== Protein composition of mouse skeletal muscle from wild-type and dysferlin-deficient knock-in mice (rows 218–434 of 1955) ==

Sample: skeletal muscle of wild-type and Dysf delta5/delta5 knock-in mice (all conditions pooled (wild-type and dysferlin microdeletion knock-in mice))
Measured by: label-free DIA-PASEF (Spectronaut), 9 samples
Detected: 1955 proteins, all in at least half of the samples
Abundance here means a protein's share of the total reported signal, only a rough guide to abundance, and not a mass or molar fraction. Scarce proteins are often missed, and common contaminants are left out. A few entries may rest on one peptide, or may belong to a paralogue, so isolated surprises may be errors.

rank	symbol	protein	share (%)	detected in
218	Rpl27	Large ribosomal subunit protein eL27	0.024	9/9
219	Jph2	Junctophilin-2	0.024	9/9
220	Nme2	Nucleoside diphosphate kinase B	0.024	9/9
221	Akr1b1	Aldo-keto reductase family 1 member B1	0.024	9/9
222	Hadh	Hydroxyacyl-coenzyme A dehydrogenase, mitochondrial	0.023	9/9
223	Phkg1	Phosphorylase b kinase gamma catalytic chain, skeletal muscle/heart isoform	0.023	8/9
224	Flnb	Filamin-B	0.023	9/9
225	Ndufv1	NADH dehydrogenase [ubiquinone] flavoprotein 1, mitochondrial	0.023	9/9
226	Sdhb	Succinate dehydrogenase [ubiquinone] iron-sulfur subunit, mitochondrial	0.023	9/9
227	Ehd2	EH domain-containing protein 2	0.023	9/9
228	Sod2	Superoxide dismutase [Mn], mitochondrial	0.023	9/9
229	Mtco1	Cytochrome c oxidase subunit 1	0.023	8/9
230	Pc	Pyruvate carboxylase, mitochondrial	0.023	9/9
231	Atp5pb	ATP synthase peripheral stalk subunit b, mitochondrial	0.022	9/9
232	Rpl27a	Large ribosomal subunit protein uL15	0.022	9/9
233	Jup	Junction plakoglobin	0.022	9/9
234	Tpm4	Tropomyosin alpha-4 chain	0.022	9/9
235	Atp1b1	Sodium/potassium-transporting ATPase subunit beta-1	0.022	9/9
236	Rpl26	Large ribosomal subunit protein uL24	0.022	9/9
237	Rpl7a	Large ribosomal subunit protein eL8	0.022	9/9
238	Rpl35	Large ribosomal subunit protein uL29	0.022	9/9
239	Dbt	Lipoamide acyltransferase component of branched-chain alpha-keto acid dehydrogenase complex, mitochondrial	0.022	9/9
240	Esd	S-formylglutathione hydrolase	0.022	9/9
241	Phkb	Phosphorylase b kinase regulatory subunit beta	0.022	9/9
242	Aldh4a1	Delta-1-pyrroline-5-carboxylate dehydrogenase, mitochondrial	0.022	9/9
243	Mylk2	Myosin light chain kinase 2, skeletal/cardiac muscle	0.021	9/9
244	Rtn4	Reticulon-4	0.021	9/9
245	Sod1	Superoxide dismutase [Cu-Zn]	0.021	9/9
246	Ndufs2	NADH dehydrogenase [ubiquinone] iron-sulfur protein 2, mitochondrial	0.021	9/9
247	Rab7a	Ras-related protein Rab-7a	0.021	9/9
248	H1-5	Histone H1.5	0.021	9/9
249	Rpl7	Large ribosomal subunit protein uL30	0.021	9/9
250	Ahcy	Adenosylhomocysteinase	0.021	9/9
251	Atp5po	ATP synthase peripheral stalk subunit OSCP, mitochondrial	0.021	9/9
252	Hspb1	Heat shock protein beta-1	0.021	9/9
253	Slc25a20	Mitochondrial carnitine/acylcarnitine carrier protein	0.021	9/9
254	Atm	Serine-protein kinase ATM	0.021	9/9
255	Rpl4	Large ribosomal subunit protein uL4	0.021	9/9
256	Pmpcb	Mitochondrial-processing peptidase subunit beta	0.021	9/9
257	Rpl10a	Large ribosomal subunit protein uL1	0.021	9/9
258	Idh2	Isocitrate dehydrogenase [NADP], mitochondrial	0.02	9/9
259	Rpl6	Large ribosomal subunit protein eL6	0.02	9/9
260	Gnb2	Guanine nucleotide-binding protein G(I)/G(S)/G(T) subunit beta-2	0.02	9/9
261	Capza1	F-actin-capping protein subunit alpha-1	0.02	9/9
262	Hspe1	10 kDa heat shock protein, mitochondrial	0.02	9/9
263	Aldh2	Aldehyde dehydrogenase, mitochondrial	0.02	9/9
264	Atp1a2	Sodium/potassium-transporting ATPase subunit alpha-2	0.02	9/9
265	Ak3	GTP:AMP phosphotransferase AK3, mitochondrial	0.019	5/9
266	Dlst	Dihydrolipoyllysine-residue succinyltransferase component of 2-oxoglutarate dehydrogenase complex, mitochondrial	0.019	9/9
267	Rpl13a	Large ribosomal subunit protein uL13	0.019	9/9
268	Synpo2	Synaptopodin-2	0.019	9/9
269	Jph1	Junctophilin-1	0.019	9/9
270	Txlnb	Beta-taxilin	0.019	9/9
271	Rps3	Small ribosomal subunit protein uS3	0.019	9/9
272	Col6a1	Collagen alpha-1(VI) chain	0.019	9/9
273	Plin1	Perilipin-1	0.019	5/9
274	Fus	RNA-binding protein FUS	0.019	9/9
275	Dhrs7c	Dehydrogenase/reductase SDR family member 7C	0.018	9/9
276	Cpa3	Mast cell carboxypeptidase A	0.018	9/9
277	Gatd3	Glutamine amidotransferase-like class 1 domain-containing protein 3, mitochondrial	0.018	9/9
278	Rpl13	Large ribosomal subunit protein eL13	0.018	9/9
279	Lamc1	Laminin subunit gamma-1	0.018	9/9
280	Cryab	Alpha-crystallin B chain	0.018	9/9
281	Gstm2	Glutathione S-transferase Mu 2	0.018	9/9
282	Psma7	Proteasome subunit alpha type-7	0.018	9/9
283	Macroh2a1	Core histone macro-H2A.1	0.018	9/9
284	Camk2a	Calcium/calmodulin-dependent protein kinase type II subunit alpha	0.018	9/9
285	Cox5b	Cytochrome c oxidase subunit 5B, mitochondrial	0.018	9/9
286	Cox6b1	Cytochrome c oxidase subunit 6B1	0.018	9/9
287	Bsg	Basigin	0.018	9/9
288	Cfl1	Cofilin-1	0.018	9/9
289	Naca	Nascent polypeptide-associated complex subunit alpha, muscle-specific form	0.017	9/9
290	Ndufs4	NADH dehydrogenase [ubiquinone] iron-sulfur protein 4, mitochondrial	0.017	9/9
291	Ndufb3	NADH dehydrogenase [ubiquinone] 1 beta subcomplex subunit 3	0.017	9/9
292	P4hb	Protein disulfide-isomerase	0.017	9/9
293	P03987	Ig gamma-3 chain C region	0.017	8/9
294	Col4a2	Collagen alpha-2(IV) chain	0.017	9/9
295	Cav1	Caveolin-1	0.017	9/9
296	Aqp1	Aquaporin-1	0.017	9/9
297	Mtch2	Mitochondrial carrier homolog 2	0.017	9/9
298	Samm50	Sorting and assembly machinery component 50 homolog	0.017	9/9
299	Usp14	Ubiquitin carboxyl-terminal hydrolase 14	0.017	9/9
300	Wdr1	WD repeat-containing protein 1	0.017	9/9
301	Fundc2	FUN14 domain-containing protein 2	0.017	9/9
302	Cfl2	Cofilin-2	0.017	9/9
303	Psma4	Proteasome subunit alpha type-4	0.016	9/9
304	Rdx	Radixin	0.016	9/9
305	Mb	Myoglobin	0.016	9/9
306	Lum	Lumican	0.016	9/9
307	Etfdh	Electron transfer flavoprotein-ubiquinone oxidoreductase, mitochondrial	0.016	9/9
308	Apoa1	Apolipoprotein A-I	0.016	9/9
309	Rack1	Small ribosomal subunit protein RACK1	0.016	9/9
310	Calr	Calreticulin	0.016	9/9
311	Hspg2	Basement membrane-specific heparan sulfate proteoglycan core protein	0.016	9/9
312	Rac1	Ras-related C3 botulinum toxin substrate 1	0.016	9/9
313	Atp5pf	ATP synthase peripheral stalk subunit F6, mitochondrial	0.016	8/9
314	Gdi2	Rab GDP dissociation inhibitor beta	0.016	9/9
315	Slc25a11	Mitochondrial 2-oxoglutarate/malate carrier protein	0.016	9/9
316	Prkaca	cAMP-dependent protein kinase catalytic subunit alpha	0.016	9/9
317	Ndufs7	NADH dehydrogenase [ubiquinone] iron-sulfur protein 7, mitochondrial	0.016	9/9
318	Rps4x	Small ribosomal subunit protein eS4	0.016	9/9
319	Tnnc2	Troponin C, skeletal muscle	0.016	9/9
320	Rpl22	Large ribosomal subunit protein eL22	0.016	9/9
321	Rpl23a	Large ribosomal subunit protein uL23	0.016	9/9
322	Vcl	Vinculin	0.015	9/9
323	Cox6c	Cytochrome c oxidase subunit 6C	0.015	8/9
324	Rap1a	Ras-related protein Rap-1A	0.015	9/9
325	Rpl15	Large ribosomal subunit protein eL15	0.015	9/9
326	Atl2	Atlastin-2	0.015	9/9
327	Sh3bgr	SH3 domain-binding glutamic acid-rich protein	0.015	9/9
328	Mtnd1	NADH-ubiquinone oxidoreductase chain 1	0.015	9/9
329	Gpd2	Glycerol-3-phosphate dehydrogenase, mitochondrial	0.015	9/9
330	Hnrnpa2b1	Heterogeneous nuclear ribonucleoproteins A2/B1	0.015	9/9
331	Rpn1	Dolichyl-diphosphooligosaccharide--protein glycosyltransferase subunit 1	0.015	9/9
332	Nid1	Nidogen-1	0.015	9/9
333	Ywhag	14-3-3 protein gamma	0.015	9/9
334	Eif4a1	Eukaryotic initiation factor 4A-I	0.015	9/9
335	Bin1	Myc box-dependent-interacting protein 1	0.015	9/9
336	Cct3	T-complex protein 1 subunit gamma	0.015	9/9
337	Cpt1b	Carnitine O-palmitoyltransferase 1, muscle isoform	0.015	9/9
338	Ndufa9	NADH dehydrogenase [ubiquinone] 1 alpha subcomplex subunit 9, mitochondrial	0.014	9/9
339	Rap1b	Ras-related protein Rap-1b	0.014	9/9
340	Psma6	Proteasome subunit alpha type-6	0.014	9/9
341	Rpl11	Large ribosomal subunit protein uL5	0.014	9/9
342	Cavin1	Caveolae-associated protein 1	0.014	9/9
343	Hsd17b10	3-hydroxyacyl-CoA dehydrogenase type-2	0.014	9/9
344	Dhdh	Trans-1,2-dihydrobenzene-1,2-diol dehydrogenase	0.014	9/9
345	Snta1	Alpha-1-syntrophin	0.014	9/9
346	Fitm1	Fat storage-inducing transmembrane protein 1	0.014	8/9
347	Surf1	Surfeit locus protein 1	0.014	8/9
348	Ppib	Peptidyl-prolyl cis-trans isomerase B	0.014	9/9
349	Rab2a	Ras-related protein Rab-2A	0.014	9/9
350	Me1	NADP-dependent malic enzyme	0.014	9/9
351	Krt19	Keratin, type I cytoskeletal 19	0.014	8/9
352	Rpl24	Large ribosomal subunit protein eL24	0.014	9/9
353	Gmfb	Glia maturation factor beta	0.014	6/9
354	Casq2	Calsequestrin-2	0.014	9/9
355	Pygb	Glycogen phosphorylase, brain form	0.014	9/9
356	Ogn	Mimecan	0.013	9/9
357	Cyb5r3	NADH-cytochrome b5 reductase 3	0.013	9/9
358	Aldh1a1	Aldehyde dehydrogenase 1A1	0.013	9/9
359	Rps25	Small ribosomal subunit protein eS25	0.013	9/9
360	Hk2	Hexokinase-2	0.013	9/9
361	Acadsb	Short/branched chain specific acyl-CoA dehydrogenase, mitochondrial	0.013	9/9
362	Sar1b	Small COPII coat GTPase SAR1B	0.013	8/9
363	Pdia3	Protein disulfide-isomerase A3	0.013	9/9
364	Adh5	Alcohol dehydrogenase class-3	0.013	9/9
365	Zftraf1	Zinc finger TRAF-type-containing protein 1	0.013	9/9
366	Klhl40	Kelch-like protein 40	0.013	9/9
367	Ywhae	14-3-3 protein epsilon	0.013	9/9
368	Opa1	Dynamin-like GTPase OPA1, mitochondrial	0.013	9/9
369	Rpl31	Large ribosomal subunit protein eL31	0.013	9/9
370	Rps2	Small ribosomal subunit protein uS5	0.013	9/9
371	Crat	Carnitine O-acetyltransferase	0.013	9/9
372	Tomm70	Mitochondrial import receptor subunit TOM70	0.013	9/9
373	Rps16	Small ribosomal subunit protein uS9	0.013	9/9
374	Dnajb11	DnaJ homolog subfamily B member 11	0.013	9/9
375	Ndufa12	NADH dehydrogenase [ubiquinone] 1 alpha subcomplex subunit 12	0.012	9/9
376	Ndufs3	NADH dehydrogenase [ubiquinone] iron-sulfur protein 3, mitochondrial	0.012	9/9
377	Coq8a	Atypical kinase COQ8A, mitochondrial	0.012	9/9
378	Lmcd1	LIM and cysteine-rich domains protein 1	0.012	9/9
379	Pcca	Propionyl-CoA carboxylase alpha chain, mitochondrial	0.012	9/9
380	F13a1	Coagulation factor XIII A chain	0.012	8/9
381	Cacnb1	Voltage-dependent L-type calcium channel subunit beta-1	0.012	8/9
382	Pfn1	Profilin-1	0.012	9/9
383	Psmc3	26S proteasome regulatory subunit 6A	0.012	9/9
384	Cma1	Chymase	0.012	9/9
385	Pccb	Propionyl-CoA carboxylase beta chain, mitochondrial	0.012	9/9
386	Psmb6	Proteasome subunit beta type-6	0.012	9/9
387	Pdlim3	PDZ and LIM domain protein 3	0.012	8/9
388	Hacd1	Very-long-chain (3R)-3-hydroxyacyl-CoA dehydratase 1	0.012	8/9
389	Ppa1	Inorganic pyrophosphatase	0.012	9/9
390	Rpl14	Large ribosomal subunit protein eL14	0.012	9/9
391	Fmod	Fibromodulin	0.012	8/9
392	H1-3	Histone H1.3	0.012	8/9
393	Gstm1	Glutathione S-transferase Mu 1	0.012	9/9
394	Rps15a	Small ribosomal subunit protein uS8	0.012	9/9
395	Lama2	Laminin subunit alpha-2	0.012	9/9
396	Npepps	Puromycin-sensitive aminopeptidase	0.012	9/9
397	Parp12	Protein mono-ADP-ribosyltransferase PARP12	0.012	8/9
398	Tubb4a	Tubulin beta-4A chain	0.012	9/9
399	Rpl18	Large ribosomal subunit protein eL18	0.012	9/9
400	Rps13	Small ribosomal subunit protein uS15	0.011	9/9
401	Rps14	Small ribosomal subunit protein uS11	0.011	9/9
402	Anxa4	Annexin A4	0.011	9/9
403	Rps7	Small ribosomal subunit protein eS7	0.011	9/9
404	Jsrp1	Junctional sarcoplasmic reticulum protein 1	0.011	8/9
405	Fhl3	Four and a half LIM domains protein 3	0.011	9/9
406	Mtnd4	NADH-ubiquinone oxidoreductase chain 4	0.011	9/9
407	Dsp	Desmoplakin	0.011	9/9
408	Acads	Short-chain specific acyl-CoA dehydrogenase, mitochondrial	0.011	9/9
409	Igkc	Immunoglobulin kappa constant	0.011	9/9
410	Cpt2	Carnitine O-palmitoyltransferase 2, mitochondrial	0.011	9/9
411	Mypn	Myopalladin	0.011	8/9
412	Atp1a1	Sodium/potassium-transporting ATPase subunit alpha-1	0.011	9/9
413	Prdx6	Peroxiredoxin-6	0.011	9/9
414	P01864	Ig gamma-2A chain C region secreted form	0.011	9/9
415	Bcat2	Branched-chain-amino-acid aminotransferase, mitochondrial	0.011	9/9
416	Dpysl3	Dihydropyrimidinase-related protein 3	0.011	9/9
417	Gsn	Gelsolin	0.011	9/9
418	Sypl1	Synaptophysin-like protein 1	0.011	9/9
419	Gmpr2	GMP reductase 2	0.011	9/9
420	Prdx5	Peroxiredoxin-5, mitochondrial	0.011	9/9
421	Tmem109	Voltage-gated monoatomic cation channel TMEM109	0.011	9/9
422	Camk2b	Calcium/calmodulin-dependent protein kinase type II subunit beta	0.011	9/9
423	Ola1	Obg-like ATPase 1	0.011	9/9
424	Fabp5	Fatty acid-binding protein 5	0.011	9/9
425	Hnrnpu	Heterogeneous nuclear ribonucleoprotein U	0.011	9/9
426	Hpx	Hemopexin	0.011	9/9
427	Glud1	Glutamate dehydrogenase 1, mitochondrial	0.011	9/9
428	Cat	Catalase	0.011	9/9
429	Ank1	Ankyrin-1	0.011	9/9
430	Tubb2a	Tubulin beta-2A chain	0.011	9/9
431	Myoz3	Myozenin-3	0.011	9/9
432	Bgn	Biglycan	0.011	9/9
433	Stip1	Stress-induced-phosphoprotein 1	0.01	9/9
434	Aifm1	Apoptosis-inducing factor 1, mitochondrial	0.01	9/9